Spt20 – SAGA complex subunit Spt20 in Drosophila melanogaster [Q9VU86]

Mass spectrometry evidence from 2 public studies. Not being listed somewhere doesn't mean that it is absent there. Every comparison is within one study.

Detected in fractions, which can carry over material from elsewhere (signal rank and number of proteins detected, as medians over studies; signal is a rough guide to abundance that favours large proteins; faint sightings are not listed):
Kc167 cells, nucleus — #870 of 3600 (1 study)

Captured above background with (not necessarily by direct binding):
meta-loop anchor L34_A39 DNA vs control DNA pull-down [DNA pull-downs of in vitro assembled chromatin from Drosophila melanogaster embryo extract incubated with adult head nuclear extract]: quantified only in anchor L34_A39 (n=3)
meta-loop anchor L34_A42 DNA vs control DNA pull-down [DNA pull-downs of in vitro assembled chromatin from Drosophila melanogaster embryo extract incubated with adult head nuclear extract]: quantified only in anchor L34_A42 (n=3)